VIT_01s0011g02180 RRM domain-containing protein in Vitis vinifera

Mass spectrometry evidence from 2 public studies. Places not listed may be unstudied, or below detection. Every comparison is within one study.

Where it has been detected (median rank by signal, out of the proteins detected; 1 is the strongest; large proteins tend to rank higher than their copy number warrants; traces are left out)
  berry mesocarp  no. 610 of 1400 (1 study)
  young leaf (Vitis vinifera with Grapevine red blotch virus)  no. 1300 of 2400 (1 study)
  young leaf  no. 1400 of 2400 (1 study)
  leaf (Vitis vinifera with Grapevine red blotch virus)  no. 1600 of 3000 (1 study)
  leaf  no. 1600 of 2900 (1 study)

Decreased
  veraison vs pre-veraison — berry mesocarp of Niagara Rosada grapevine — 3.1x (n=3)
  post-veraison vs pre-veraison — berry mesocarp of Niagara Rosada grapevine — 5.6x (n=3)
  post-veraison vs veraison — berry mesocarp of Niagara Rosada grapevine — 1.7x (n=3)